**Nup37 (Nucleoporin Nup37) in Drosophila melanogaster [Q9VBU8]**

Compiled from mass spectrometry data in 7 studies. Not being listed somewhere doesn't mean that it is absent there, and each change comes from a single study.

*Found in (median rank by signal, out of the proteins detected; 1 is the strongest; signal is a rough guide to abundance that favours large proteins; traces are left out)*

* preblastoderm embryo extract  rank 830 of 2500 (1 study)
* S2R+ cells  rank 2100 of 4200 (1 study)
* prepupa  rank 3900 of 6900 (1 study)

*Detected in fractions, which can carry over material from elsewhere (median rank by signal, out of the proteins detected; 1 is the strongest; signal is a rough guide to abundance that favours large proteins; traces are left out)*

* embryo, nuclear matrix  rank 55 of 1300 (1 study)
* embryo, nucleus  rank 270 of 3600 (1 study)
* L2-4 cells, chromatin  rank 720 of 3400 (1 study)
* Kc167 cells, nucleus  rank 920 of 3600 (1 study)